== Rattus norvegicus Adarb1 – Adenosine deaminase, RNA-specific, B1 [A0A0G2JUX0] ==

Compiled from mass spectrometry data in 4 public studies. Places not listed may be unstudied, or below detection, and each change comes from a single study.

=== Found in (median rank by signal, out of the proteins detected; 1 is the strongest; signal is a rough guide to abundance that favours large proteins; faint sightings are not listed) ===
bone marrow mesenchymal stromal cells	#3300 of 7300 (1 study)
spinal cord	#3400 of 6000 (2 studies, 3300 to 3500)
INS-1E cells	#5400 of 10000 (1 study)

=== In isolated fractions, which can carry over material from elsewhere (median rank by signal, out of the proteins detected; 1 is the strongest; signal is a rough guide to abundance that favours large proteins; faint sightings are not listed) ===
INS-1E cells, nucleus	#2400 of 9300 (1 study)

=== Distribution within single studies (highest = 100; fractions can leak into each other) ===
fractions of INS-1E cells: nucleus 100, whole 22, membranes 14

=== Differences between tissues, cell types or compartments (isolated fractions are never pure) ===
membrane fraction vs total lysate [Rattus norvegicus INS-1E cells]: 1.8-fold lower (n=3)
nucleus vs total lysate [Rattus norvegicus INS-1E cells]: 4.4-fold higher (n=3)